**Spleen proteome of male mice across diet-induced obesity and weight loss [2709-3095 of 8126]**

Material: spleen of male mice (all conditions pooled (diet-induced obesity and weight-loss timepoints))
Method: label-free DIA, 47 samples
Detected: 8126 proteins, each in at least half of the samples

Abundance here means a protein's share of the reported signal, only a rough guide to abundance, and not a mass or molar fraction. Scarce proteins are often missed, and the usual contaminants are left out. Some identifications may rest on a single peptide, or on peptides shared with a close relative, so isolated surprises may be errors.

rank,gene,protein_name,share (ppm),detected_in
2709,Denr,Density-regulated protein,30,47/47
2710,Nifk,MKI67 FHA domain-interacting nucleolar phosphoprotein,30,47/47
2711,Ppig,Peptidyl-prolyl cis-trans isomerase G,30,47/47
2712,Bola1,BolA-like protein 1,30,47/47
2713,Prorsd1,Prolyl-tRNA synthetase associated domain-containing protein 1,30,47/47
2714,Hectd1,E3 ubiquitin-protein ligase HECTD1,30,47/47
2715,Dck,Deoxycytidine kinase,30,47/47
2716,Ddrgk1,DDRGK domain-containing protein 1,30,47/47
2717,Aqr,RNA helicase aquarius,30,47/47
2718,Itsn2,Intersectin-2,30,47/47
2719,Gne,Bifunctional UDP-N-acetylglucosamine 2-epimerase/N-acetylmannosamine kinase,30,47/47
2720,Polr2k,"DNA-directed RNA polymerases I, II, and III subunit RPABC4",30,47/47
2721,Zc3hav1,Zinc finger CCCH-type antiviral protein 1,30,47/47
2722,Arhgef40,Rho guanine nucleotide exchange factor 40,30,47/47
2723,Itga4,Integrin alpha-4,30,47/47
2724,Chmp1b2,Charged multivesicular body protein 1B2,30,45/47
2725,Reg2,Lithostathine-2,30,46/47
2726,Irak4,Interleukin-1 receptor-associated kinase 4,30,47/47
2727,Huwe1,E3 ubiquitin-protein ligase HUWE1,30,47/47
2728,Ube2c,Ubiquitin-conjugating enzyme E2 C,30,47/47
2729,Mcfd2,Multiple coagulation factor deficiency protein 2 homolog,30,47/47
2730,Pts,6-pyruvoyl tetrahydrobiopterin synthase,30,47/47
2731,Kynu,Kynureninase,30,47/47
2732,Eci2,Enoyl-CoA delta isomerase 2,30,47/47
2733,Cpsf2,Cleavage and polyadenylation specificity factor subunit 2,30,47/47
2734,Smap1,Stromal membrane-associated protein 1,30,47/47
2735,Tsr1,Pre-rRNA-processing protein TSR1 homolog,30,47/47
2736,Srprb,Signal recognition particle receptor subunit beta,30,47/47
2737,Hmgcl,"Hydroxymethylglutaryl-CoA lyase, mitochondrial",30,47/47
2738,Bccip,BRCA2 and CDKN1A-interacting protein,30,47/47
2739,Exosc4,Exosome complex component RRP41,30,47/47
2740,Fam210a,Protein FAM210A,30,47/47
2741,Fxr1,RNA-binding protein FXR1,30,47/47
2742,Tmed4,Transmembrane emp24 domain-containing protein 4,30,47/47
2743,Gatm,"Glycine amidinotransferase, mitochondrial",30,47/47
2744,Scamp3,Secretory carrier-associated membrane protein 3,30,47/47
2745,Nup88,Nuclear pore complex protein Nup88,30,47/47
2746,Vma21,Vacuolar ATPase assembly integral membrane protein Vma21,30,47/47
2747,C1qb,Complement C1q subcomponent subunit B,30,47/47
2748,Runx3,Runt-related transcription factor 3,30,47/47
2749,Hddc2,5'-deoxynucleotidase HDDC2,30,47/47
2750,Metap1,Methionine aminopeptidase 1,30,47/47
2751,Acot2,"Acyl-coenzyme A thioesterase 2, mitochondrial",30,47/47
2752,Fam114a2,Protein FAM114A2,30,47/47
2753,Q6PIU9,Uncharacterized protein FLJ45252 homolog,30,47/47
2754,Opa1,"Dynamin-like GTPase OPA1, mitochondrial",30,47/47
2755,Cstf1,Cleavage stimulation factor subunit 1,30,47/47
2756,Clec6a,C-type lectin domain family 6 member A,30,47/47
2757,Zc3h11a,Zinc finger CCCH domain-containing protein 11A,30,47/47
2758,Vac14,Protein VAC14 homolog,30,47/47
2759,Naa25,"N-alpha-acetyltransferase 25, NatB auxiliary subunit",30,47/47
2760,Hpf1,Histone PARylation factor 1,30,47/47
2761,Tax1bp3,Tax1-binding protein 3,30,47/47
2762,Hdac2,Histone deacetylase 2,30,47/47
2763,Dennd4b,DENN domain-containing protein 4B,29,47/47
2764,Prtn3,Myeloblastin,29,47/47
2765,Slco2a1,Solute carrier organic anion transporter family member 2A1,29,47/47
2766,Ikbkb,Inhibitor of nuclear factor kappa-B kinase subunit beta,29,47/47
2767,Ubl4a,Ubiquitin-like protein 4A,29,47/47
2768,Vps45,Vacuolar protein sorting-associated protein 45,29,47/47
2769,Pdlim3,PDZ and LIM domain protein 3,29,47/47
2770,Cers2,Ceramide synthase 2,29,47/47
2771,Thoc6,THO complex subunit 6 homolog,29,47/47
2772,Tnc,Tenascin,29,47/47
2773,Gtf2b,Transcription initiation factor IIB,29,47/47
2774,Taok1,Serine/threonine-protein kinase TAO1,29,47/47
2775,Prrc2c,Protein PRRC2C,29,47/47
2776,Mospd2,Motile sperm domain-containing protein 2,29,47/47
2777,Card11,Caspase recruitment domain-containing protein 11,29,47/47
2778,Galnt1,Polypeptide N-acetylgalactosaminyltransferase 1,29,47/47
2779,Emc3,ER membrane protein complex subunit 3,29,47/47
2780,Pde4dip,Myomegalin,29,47/47
2781,Clpp,"ATP-dependent Clp protease proteolytic subunit, mitochondrial",29,47/47
2782,Gmds,"GDP-mannose 4,6 dehydratase",29,47/47
2783,Smpdl3a,Cyclic GMP-AMP phosphodiesterase SMPDL3A,29,47/47
2784,Cryzl1,Quinone oxidoreductase-like protein 1,29,47/47
2785,Ssu72,RNA polymerase II subunit A C-terminal domain phosphatase SSU72,29,47/47
2786,Gabpa,GA-binding protein alpha chain,29,47/47
2787,Irf5,Interferon regulatory factor 5,29,47/47
2788,Oxa1l,Mitochondrial inner membrane protein OXA1L,29,47/47
2789,Nup107,Nuclear pore complex protein Nup107,29,47/47
2790,Ndufa11,NADH dehydrogenase [ubiquinone] 1 alpha subcomplex subunit 11,29,47/47
2791,F11r,Junctional adhesion molecule A,29,47/47
2792,Ndufaf2,NADH dehydrogenase [ubiquinone] 1 alpha subcomplex assembly factor 2,29,47/47
2793,Cth,Cystathionine gamma-lyase,29,47/47
2794,Vps18,Vacuolar protein sorting-associated protein 18 homolog,29,47/47
2795,Myo9b,Unconventional myosin-IXb,29,47/47
2796,Emg1,Ribosomal RNA small subunit methyltransferase NEP1,29,47/47
2797,Tbc1d1,TBC1 domain family member 1,29,47/47
2798,Zpr1,Zinc finger protein ZPR1,29,47/47
2799,Pax5,Paired box protein Pax-5,29,47/47
2800,Tnpo3,Transportin-3,29,47/47
2801,Fam3c,Protein FAM3C,29,47/47
2802,Cox7a2,"Cytochrome c oxidase subunit 7A2, mitochondrial",29,47/47
2803,Lsm7,U6 snRNA-associated Sm-like protein LSm7,29,47/47
2804,Macf1,"Microtubule-actin cross-linking factor 1, isoforms 1/2/3/4",29,47/47
2805,Fah,Fumarylacetoacetase,29,47/47
2806,Stat2,Signal transducer and activator of transcription 2,29,47/47
2807,Ap1s1,AP-1 complex subunit sigma-1A,29,47/47
2808,Prkar2b,cAMP-dependent protein kinase type II-beta regulatory subunit,29,47/47
2809,Cd37,Leukocyte antigen CD37,29,47/47
2810,Ptpn9,Tyrosine-protein phosphatase non-receptor type 9,29,47/47
2811,Tmem160,Transmembrane protein 160,29,47/47
2812,Ephx2,Bifunctional epoxide hydrolase 2,29,47/47
2813,Gmppa,Mannose-1-phosphate guanylyltransferase regulatory subunit alpha,29,47/47
2814,Map2k4,Dual specificity mitogen-activated protein kinase kinase 4,29,47/47
2815,Dcaf7,DDB1- and CUL4-associated factor 7,29,47/47
2816,Srpk2,SRSF protein kinase 2,29,47/47
2817,Mpc2,Mitochondrial pyruvate carrier 2,29,47/47
2818,Inpp5f,Phosphatidylinositide phosphatase SAC2,29,47/47
2819,Sin3a,Paired amphipathic helix protein Sin3a,28,47/47
2820,Adissp,Adipose-secreted signaling protein,28,47/47
2821,Rmdn1,Regulator of microtubule dynamics protein 1,28,47/47
2822,Hpgd,15-hydroxyprostaglandin dehydrogenase [NAD(+)],28,47/47
2823,Abcb6,ATP-binding cassette sub-family B member 6,28,47/47
2824,Csrp2,Cysteine and glycine-rich protein 2,28,47/47
2825,Smndc1,Survival of motor neuron-related-splicing factor 30,28,47/47
2826,Sh3bgrl2,SH3 domain-binding glutamic acid-rich-like protein 2,28,47/47
2827,Hgs,Hepatocyte growth factor-regulated tyrosine kinase substrate,28,47/47
2828,Trim58,E3 ubiquitin-protein ligase TRIM58,28,45/47
2829,Tmem192,Transmembrane protein 192,28,47/47
2830,Kmo,Kynurenine 3-monooxygenase,28,47/47
2831,Atp6ap1,V-type proton ATPase subunit S1,28,47/47
2832,Hsbp1,Heat shock factor-binding protein 1,28,47/47
2833,Pole3,DNA polymerase epsilon subunit 3,28,47/47
2834,Ap3m1,AP-3 complex subunit mu-1,28,47/47
2835,Tlr13,Toll-like receptor 13,28,47/47
2836,Tbc1d10c,Carabin,28,47/47
2837,Crnkl1,Crooked neck-like protein 1,28,47/47
2838,Ccdc124,Coiled-coil domain-containing protein 124,28,47/47
2839,Cd14,Monocyte differentiation antigen CD14,28,47/47
2840,Ripk1,Receptor-interacting serine/threonine-protein kinase 1,28,47/47
2841,Alms1,Centrosome-associated protein ALMS1,28,39/47
2842,Acadsb,"Short/branched chain specific acyl-CoA dehydrogenase, mitochondrial",28,47/47
2843,Gba1,Lysosomal acid glucosylceramidase,28,47/47
2844,Rab22a,Ras-related protein Rab-22A,28,47/47
2845,Slc7a5,Large neutral amino acids transporter small subunit 1,28,47/47
2846,Kpna6,Importin subunit alpha-7,28,47/47
2847,Plaat3,Phospholipase A and acyltransferase 3,28,47/47
2848,Nup85,Nuclear pore complex protein Nup85,28,47/47
2849,Cdc23,Cell division cycle protein 23 homolog,28,47/47
2850,Trim25,E3 ubiquitin/ISG15 ligase TRIM25,28,47/47
2851,Plcg1,"1-phosphatidylinositol 4,5-bisphosphate phosphodiesterase gamma-1",28,47/47
2852,Faf1,FAS-associated factor 1,28,47/47
2853,Lclat1,Lysocardiolipin acyltransferase 1,28,47/47
2854,Mccc2,"Methylcrotonoyl-CoA carboxylase beta chain, mitochondrial",28,47/47
2855,Tmem165,Putative divalent cation/proton antiporter TMEM165,28,47/47
2856,Stat5a,Signal transducer and activator of transcription 5A,28,47/47
2857,Gnl3,Guanine nucleotide-binding protein-like 3,28,47/47
2858,Ppil4,Peptidyl-prolyl cis-trans isomerase-like 4,28,47/47
2859,Hgsnat,Heparan-alpha-glucosaminide N-acetyltransferase,28,47/47
2860,Dcaf8,DDB1- and CUL4-associated factor 8,28,47/47
2861,Actr10,Actin-related protein 10,28,47/47
2862,Trappc1,Trafficking protein particle complex subunit 1,28,47/47
2863,Sdhc,"Succinate dehydrogenase cytochrome b560 subunit, mitochondrial",28,47/47
2864,Mrpl11,Large ribosomal subunit protein uL11m,28,47/47
2865,Lipe,Hormone-sensitive lipase,28,47/47
2866,Clptm1l,Lipid scramblase CLPTM1L,28,47/47
2867,Dync1li2,Cytoplasmic dynein 1 light intermediate chain 2,28,47/47
2868,Pak1ip1,p21-activated protein kinase-interacting protein 1,28,47/47
2869,Ipo4,Importin-4,28,47/47
2870,Ubl3,Ubiquitin-like protein 3,28,47/47
2871,Tprkb,EKC/KEOPS complex subunit Tprkb,28,47/47
2872,Coq8b,"Atypical kinase COQ8B, mitochondrial",28,47/47
2873,Enpp4,Bis(5'-adenosyl)-triphosphatase enpp4,28,47/47
2874,Clasp2,CLIP-associating protein 2,28,47/47
2875,Lancl2,LanC-like protein 2,28,47/47
2876,Pc,"Pyruvate carboxylase, mitochondrial",28,47/47
2877,Esrp2,Epithelial splicing regulatory protein 2,28,46/47
2878,Arfgef1,Brefeldin A-inhibited guanine nucleotide-exchange protein 1,28,47/47
2879,Tkfc,Triokinase/FMN cyclase,28,47/47
2880,Scrn2,Secernin-2,27,47/47
2881,Ncf4,Neutrophil cytosol factor 4,27,47/47
2882,Ablim1,Actin-binding LIM protein 1,27,47/47
2883,Scyl2,SCY1-like protein 2,27,47/47
2884,Pten,"Phosphatidylinositol 3,4,5-trisphosphate 3-phosphatase and dual-specificity protein phosphatase PTEN",27,47/47
2885,Mrpl37,Large ribosomal subunit protein mL37,27,47/47
2886,Gnl1,Guanine nucleotide-binding protein-like 1,27,47/47
2887,Ptges,Prostaglandin E synthase,27,47/47
2888,Vps4a,Vacuolar protein sorting-associated protein 4A,27,47/47
2889,Dok1,Docking protein 1,27,47/47
2890,Slc31a1,High affinity copper uptake protein 1,27,43/47
2891,Pfkm,"ATP-dependent 6-phosphofructokinase, muscle type",27,47/47
2892,Epn1,Epsin-1,27,47/47
2893,Fkbp11,Peptidyl-prolyl cis-trans isomerase FKBP11,27,47/47
2894,Pelp1,"Proline-, glutamic acid- and leucine-rich protein 1",27,47/47
2895,Brix1,Ribosome biogenesis protein BRX1 homolog,27,47/47
2896,Procr,Endothelial protein C receptor,27,47/47
2897,Serping1,Plasma protease C1 inhibitor,27,47/47
2898,Tnfaip8,Tumor necrosis factor alpha-induced protein 8,27,47/47
2899,Ppm1h,Protein phosphatase 1H,27,47/47
2900,Ctss,Cathepsin S,27,47/47
2901,Exosc7,Exosome complex exonuclease RRP42,27,47/47
2902,Pold2,DNA polymerase delta subunit 2,27,47/47
2903,Klk1,Kallikrein-1,27,47/47
2904,Znf706,Zinc finger protein 706,27,47/47
2905,Plrg1,Pleiotropic regulator 1,27,47/47
2906,Tspan9,Tetraspanin-9,27,47/47
2907,Pcbd2,Pterin-4-alpha-carbinolamine dehydratase 2,27,47/47
2908,Utp15,U3 small nucleolar RNA-associated protein 15 homolog,27,47/47
2909,Rpf2,Ribosome production factor 2 homolog,27,47/47
2910,Ago1,Protein argonaute-1,27,47/47
2911,Matk,Megakaryocyte-associated tyrosine-protein kinase,27,47/47
2912,Vrk2,Serine/threonine-protein kinase VRK2,27,47/47
2913,Zap70,Tyrosine-protein kinase ZAP-70,27,47/47
2914,Mx1,Interferon-induced GTP-binding protein Mx1,27,46/47
2915,Cdc73,Parafibromin,27,47/47
2916,Wdr26,WD repeat-containing protein 26,27,47/47
2917,Eif2b5,Translation initiation factor eIF2B subunit epsilon,27,47/47
2918,Vkorc1l1,Vitamin K epoxide reductase complex subunit 1-like protein 1,27,47/47
2919,Mob2,MOB kinase activator 2,27,47/47
2920,Pdxdc1,Pyridoxal-dependent decarboxylase domain-containing protein 1,27,47/47
2921,Tmem214,Transmembrane protein 214,27,47/47
2922,Acad10,Acyl-CoA dehydrogenase family member 10,27,47/47
2923,Luc7l,Putative RNA-binding protein Luc7-like 1,27,47/47
2924,Eif4e,Eukaryotic translation initiation factor 4E,27,47/47
2925,Nup50,Nuclear pore complex protein Nup50,27,47/47
2926,Pdlim2,PDZ and LIM domain protein 2,27,47/47
2927,Mcmbp,Mini-chromosome maintenance complex-binding protein,27,47/47
2928,Mmut,"Methylmalonyl-CoA mutase, mitochondrial",27,47/47
2929,Abcb1a,ATP-dependent translocase ABCB1,27,47/47
2930,Tmem123,Porimin,27,46/47
2931,Toe1,Target of EGR1 protein 1,27,47/47
2932,Usp47,Ubiquitin carboxyl-terminal hydrolase 47,27,47/47
2933,Sh2d1a,SH2 domain-containing protein 1A,27,47/47
2934,Dpm3,Dolichol-phosphate mannosyltransferase subunit 3,27,47/47
2935,Ggt5,Glutathione hydrolase 5 proenzyme,27,47/47
2936,Nrbp1,Nuclear receptor-binding protein,27,47/47
2937,Tmx2,Thioredoxin-related transmembrane protein 2,27,47/47
2938,Fam151a,Protein FAM151A,27,47/47
2939,Rbm26,RNA-binding protein 26,27,47/47
2940,Ndufb7,NADH dehydrogenase [ubiquinone] 1 beta subcomplex subunit 7,27,47/47
2941,P00001,,27,47/47
2942,Lrch1,Leucine-rich repeat and calponin homology domain-containing protein 1,27,47/47
2943,Vcpip1,Deubiquitinating protein VCPIP1,27,47/47
2944,Aldh1l1,Cytosolic 10-formyltetrahydrofolate dehydrogenase,27,47/47
2945,Bag1,BAG family molecular chaperone regulator 1,27,47/47
2946,Uba3,NEDD8-activating enzyme E1 catalytic subunit,27,47/47
2947,Elp3,Elongator complex protein 3,27,47/47
2948,Tes,Testin,27,47/47
2949,Ppp5c,Serine/threonine-protein phosphatase 5,27,47/47
2950,Icam2,Intercellular adhesion molecule 2,26,47/47
2951,Galnt2,Polypeptide N-acetylgalactosaminyltransferase 2,26,47/47
2952,Tst,Thiosulfate sulfurtransferase,26,47/47
2953,Lrrc40,Leucine-rich repeat-containing protein 40,26,47/47
2954,Fcgr4,Low affinity immunoglobulin gamma Fc region receptor III-A,26,47/47
2955,Itm2b,Integral membrane protein 2B,26,47/47
2956,Apaf1,Apoptotic protease-activating factor 1,26,47/47
2957,Poldip2,Polymerase delta-interacting protein 2,26,47/47
2958,Sell,L-selectin,26,47/47
2959,Ehbp1l1,EH domain-binding protein 1-like protein 1,26,47/47
2960,Brox,BRO1 domain-containing protein BROX,26,47/47
2961,Clic5,Chloride intracellular channel protein 5,26,47/47
2962,Nucb2,Nucleobindin-2,26,47/47
2963,Pdia5,Protein disulfide-isomerase A5,26,47/47
2964,Ammecr1,Nuclear protein AMMECR1,26,46/47
2965,Ctnnb1,Catenin beta-1,26,47/47
2966,Sypl1,Synaptophysin-like protein 1,26,47/47
2967,Pdcd11,Protein RRP5 homolog,26,47/47
2968,Popdc3,Popeye domain-containing protein 3,26,46/47
2969,Cstf2t,Cleavage stimulation factor subunit 2 tau variant,26,47/47
2970,Ly86,Lymphocyte antigen 86,26,47/47
2971,Isca2,"Iron-sulfur cluster assembly 2 homolog, mitochondrial",26,47/47
2972,Ppp2r1b,Serine/threonine-protein phosphatase 2A 65 kDa regulatory subunit A beta isoform,26,47/47
2973,Nln,"Neurolysin, mitochondrial",26,47/47
2974,Dynlt1,Dynein light chain Tctex-type 1,26,47/47
2975,Pstpip1,Proline-serine-threonine phosphatase-interacting protein 1,26,47/47
2976,Coasy,Bifunctional coenzyme A synthase,26,47/47
2977,Dnajb1,DnaJ homolog subfamily B member 1,26,47/47
2978,Ndufa3,NADH dehydrogenase [ubiquinone] 1 alpha subcomplex subunit 3,26,47/47
2979,Rae1,mRNA export factor,26,47/47
2980,Engase,Cytosolic endo-beta-N-acetylglucosaminidase,26,47/47
2981,Hspbp1,Hsp70-binding protein 1,26,47/47
2982,Abcc3,ATP-binding cassette sub-family C member 3,26,47/47
2983,Cyb561a3,Lysosomal membrane ascorbate-dependent ferrireductase CYB561A3,26,47/47
2984,Myof,Myoferlin,26,47/47
2985,Pdcl3,Phosducin-like protein 3,26,47/47
2986,Slc14a1,Urea transporter 1,26,47/47
2987,Kif16b,Kinesin-like protein KIF16B,26,47/47
2988,Htatip2,Protein HTATIP2,26,47/47
2989,Gbe1,"1,4-alpha-glucan-branching enzyme",26,47/47
2990,Ndufab1,"Acyl carrier protein, mitochondrial",26,47/47
2991,Ube2h,Ubiquitin-conjugating enzyme E2 H,26,47/47
2992,Ppp4r2,Serine/threonine-protein phosphatase 4 regulatory subunit 2,26,47/47
2993,P01915,"H-2 class II histocompatibility antigen, E-D beta chain",26,47/47
2994,Lhpp,Phospholysine phosphohistidine inorganic pyrophosphate phosphatase,26,47/47
2995,Eif2b1,Translation initiation factor eIF2B subunit alpha,26,47/47
2996,Ccs,Copper chaperone for superoxide dismutase,26,47/47
2997,Hagh,"Hydroxyacylglutathione hydrolase, mitochondrial",26,47/47
2998,Pgap1,GPI inositol-deacylase,26,47/47
2999,Rhof,Rho-related GTP-binding protein RhoF,26,47/47
3000,Tgfb1,Transforming growth factor beta-1 proprotein,26,47/47
3001,Pdk3,"[Pyruvate dehydrogenase (acetyl-transferring)] kinase isozyme 3, mitochondrial",26,47/47
3002,Dis3l2,DIS3-like exonuclease 2,26,47/47
3003,Srpra,Signal recognition particle receptor subunit alpha,26,47/47
3004,Pecam1,Platelet endothelial cell adhesion molecule,26,47/47
3005,Ebna1bp2,Probable rRNA-processing protein EBP2,26,47/47
3006,Surf6,Surfeit locus protein 6,26,47/47
3007,Atl2,Atlastin-2,26,47/47
3008,Fyn,Tyrosine-protein kinase Fyn,26,47/47
3009,Tyms,Thymidylate synthase,26,47/47
3010,Lamtor4,Ragulator complex protein LAMTOR4,26,47/47
3011,Ube2v2,Ubiquitin-conjugating enzyme E2 variant 2,26,47/47
3012,Tanc2,Protein TANC2,26,47/47
3013,Ppwd1,Peptidylprolyl isomerase domain and WD repeat-containing protein 1,26,47/47
3014,Def6,Differentially expressed in FDCP 6,25,47/47
3015,Lyar,Cell growth-regulating nucleolar protein,25,47/47
3016,Isy1,Pre-mRNA-splicing factor ISY1 homolog,25,47/47
3017,Ctla2a,Protein CTLA-2-alpha,25,47/47
3018,Prg3,Proteoglycan 3,25,47/47
3019,Cwc22,Pre-mRNA-splicing factor CWC22 homolog,25,47/47
3020,Nfia,Nuclear factor 1 A-type,25,47/47
3021,Ints3,Integrator complex subunit 3,25,47/47
3022,Cps1,"Carbamoyl-phosphate synthase [ammonia], mitochondrial",25,47/47
3023,Ahcyl1,S-adenosylhomocysteine hydrolase-like protein 1,25,47/47
3024,Trappc12,Trafficking protein particle complex subunit 12,25,47/47
3025,Krt8,"Keratin, type II cytoskeletal 8",25,47/47
3026,Vma22,Vacuolar ATPase assembly protein VMA22,25,47/47
3027,Snx18,Sorting nexin-18,25,47/47
3028,Cnrip1,CB1 cannabinoid receptor-interacting protein 1,25,47/47
3029,Mmp8,Neutrophil collagenase,25,47/47
3030,Nup37,Nucleoporin Nup37,25,47/47
3031,Slc15a4,Solute carrier family 15 member 4,25,47/47
3032,Slc28a2,Sodium/nucleoside cotransporter 2,25,47/47
3033,Tradd,Tumor necrosis factor receptor type 1-associated DEATH domain protein,25,47/47
3034,Gid8,Glucose-induced degradation protein 8 homolog,25,47/47
3035,Ampd3,AMP deaminase 3,25,47/47
3036,Riox2,Ribosomal oxygenase 2,25,47/47
3037,Mrps34,Small ribosomal subunit protein mS34,25,47/47
3038,Prkar2a,cAMP-dependent protein kinase type II-alpha regulatory subunit,25,47/47
3039,Gfm1,"Elongation factor G, mitochondrial",25,47/47
3040,Snx27,Sorting nexin-27,25,47/47
3041,Edc3,Enhancer of mRNA-decapping protein 3,25,47/47
3042,Pxk,PX domain-containing protein kinase-like protein,25,47/47
3043,Lsm14a,Protein LSM14 homolog A,25,47/47
3044,Polr2g,DNA-directed RNA polymerase II subunit RPB7,25,47/47
3045,Timd4,T-cell immunoglobulin and mucin domain-containing protein 4,25,47/47
3046,Paip1,Polyadenylate-binding protein-interacting protein 1,25,47/47
3047,Washc4,WASH complex subunit 4,25,47/47
3048,Clybl,"Citramalyl-CoA lyase, mitochondrial",25,47/47
3049,Cd177,CD177 antigen,25,47/47
3050,Ilvbl,2-hydroxyacyl-CoA lyase 2,25,47/47
3051,Aacs,Acetoacetyl-CoA synthetase,25,47/47
3052,Dennd10,DENN domain-containing protein 10,25,47/47
3053,Pip4k2c,Phosphatidylinositol 5-phosphate 4-kinase type-2 gamma,25,47/47
3054,Gfpt1,Glutamine--fructose-6-phosphate aminotransferase [isomerizing] 1,25,47/47
3055,Mtor,Serine/threonine-protein kinase mTOR,25,47/47
3056,Dus3l,tRNA-dihydrouridine(47) synthase [NAD(P)(+)]-like,25,47/47
3057,Cnot10,CCR4-NOT transcription complex subunit 10,25,47/47
3058,Mapk10,Mitogen-activated protein kinase 10,25,47/47
3059,Dpt,Dermatopontin,25,47/47
3060,Cd82,CD82 antigen,25,47/47
3061,Wdr37,WD repeat-containing protein 37,25,47/47
3062,Elac2,Zinc phosphodiesterase ELAC protein 2,25,47/47
3063,Acap1,"Arf-GAP with coiled-coil, ANK repeat and PH domain-containing protein 1",25,47/47
3064,Efl1,Elongation factor-like GTPase 1,25,47/47
3065,Sycn,Syncollin,25,43/47
3066,Nubp1,Cytosolic Fe-S cluster assembly factor NUBP1,25,47/47
3067,Cox7c,"Cytochrome c oxidase subunit 7C, mitochondrial",25,44/47
3068,Psmg3,Proteasome assembly chaperone 3,25,47/47
3069,Cadm1,Cell adhesion molecule 1,25,47/47
3070,Rtf1,RNA polymerase-associated protein RTF1 homolog,25,47/47
3071,Rbm10,RNA-binding protein 10,25,47/47
3072,P01675,Ig kappa chain V-VI region XRPC 44,25,47/47
3073,Sphk2,Sphingosine kinase 2,25,47/47
3074,Atxn10,Ataxin-10,25,47/47
3075,Llph,Protein LLP homolog,25,47/47
3076,Rbpms,RNA-binding protein with multiple splicing,25,47/47
3077,Gatad2b,Transcriptional repressor p66-beta,25,47/47
3078,Gabarapl2,Gamma-aminobutyric acid receptor-associated protein-like 2,25,47/47
3079,Cdk9,Cyclin-dependent kinase 9,25,47/47
3080,Pcyt1a,Choline-phosphate cytidylyltransferase A,25,47/47
3081,Ubxn7,UBX domain-containing protein 7,25,47/47
3082,Hrg,Histidine-rich glycoprotein,25,47/47
3083,Sec62,Translocation protein SEC62,25,47/47
3084,Taok3,Serine/threonine-protein kinase TAO3,25,47/47
3085,Ampd2,AMP deaminase 2,25,47/47
3086,Rrp12,RRP12-like protein,25,47/47
3087,Nfs1,Cysteine desulfurase,25,47/47
3088,Kpna2,Importin subunit alpha-1,25,47/47
3089,Bnip1,Vesicle transport protein SEC20,25,47/47
3090,Flot1,Flotillin-1,25,47/47
3091,Gucy1b1,Guanylate cyclase soluble subunit beta-1,24,47/47
3092,Vamp3,Vesicle-associated membrane protein 3,24,47/47
3093,Dffa,DNA fragmentation factor subunit alpha,24,47/47
3094,Nup214,Nuclear pore complex protein Nup214,24,47/47
3095,Fam136a,Protein FAM136A,24,47/47